Glycerol-3-phosphate acyltransferase 4, isoform D (Gpat4), Drosophila melanogaster [A0A0B4LGJ9]

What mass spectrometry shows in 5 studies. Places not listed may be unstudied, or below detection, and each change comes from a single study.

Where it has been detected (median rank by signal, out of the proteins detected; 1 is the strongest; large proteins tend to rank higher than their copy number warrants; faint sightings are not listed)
  larva; #1200 of 5100 (2 studies, 1100 to 1300)
  testis; #1900 of 5700 (1 study)
  prepupa; #2200 of 6900 (1 study)
  head; #2200 of 5100 (2 studies, 1900 to 2600)